== VPS13A – Vacuolar protein sorting 13 homolog A, Sus scrofa ==

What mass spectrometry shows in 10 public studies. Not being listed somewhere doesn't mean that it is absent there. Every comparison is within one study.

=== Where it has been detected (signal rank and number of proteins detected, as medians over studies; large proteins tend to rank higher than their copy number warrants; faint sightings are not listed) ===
bladder urothelium	rank 260 of 490 (1 study)
anterior pituitary cells	rank 2200 of 6400 (1 study)
cecum	rank 1800 of 3500 (1 study)
heart left ventricle	rank 1800 of 3500 (1 study)
endometrium	rank 2200 of 5100 (1 study)
caudate nucleus	rank 2500 of 5100 (1 study)
ileum	rank 2100 of 3300 (1 study)
duodenum	rank 2200 of 3500 (1 study)
pancreatic ductal organoids	rank 3500 of 8300 (1 study)
proximal colon	rank 2400 of 3500 (1 study)
cerebral cortex	rank 2900 of 4600 (1 study)
pancreas	rank 4000 of 6500 (2 studies, 3500 to 4500)

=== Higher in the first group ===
longissimus dorsi muscle of large-body Lijiang pigs; 6 months vs 0 months old, large-body Lijiang pigs: 2x (n=3)
longissimus dorsi muscle of small-body Lijiang pigs; 6 months vs 0 months old, small-body Lijiang pigs: 2.3x (n=3)